Title: Fcn1 (Ficolin-1) in Rattus norvegicus

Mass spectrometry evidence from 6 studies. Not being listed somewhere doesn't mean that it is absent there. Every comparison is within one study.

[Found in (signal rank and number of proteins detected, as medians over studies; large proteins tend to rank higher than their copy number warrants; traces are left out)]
- glomerulus  no. 550 of 6200 (1 study)
- spleen  no. 990 of 2600 (1 study)
- prostate  no. 2200 of 3900 (1 study)
- kidney tubules  no. 3400 of 5900 (1 study)

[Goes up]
- 3 h after oleic acid vs before treatment [lung tissue of rats]: 3.7× (n=3)
- 6 h after oleic acid vs before treatment [lung tissue of rats]: 2.8× (n=3)

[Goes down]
- angiotumoroid (tumor cells plus microvascular fragments) vs microvascular fragment spheroid [angiotumoroids of primary rat breast tumor cells co-cultured with adipose-derived microvascular fragments in low-attachment culture vs spheroids of rat adipose-derived microvascular fragments grown in low-attachment culture]: quantified only in MVF spheroid (n=4)

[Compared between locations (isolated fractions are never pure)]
- defect callus with scaffold vs contralateral bone, diabetic rats, 21 days [femoral bone tissue of rats]: 1.6× lower (n=4)
- tubules vs glomeruli, after ex vivo perifusion [Rattus norvegicus]: 34× lower (n=3)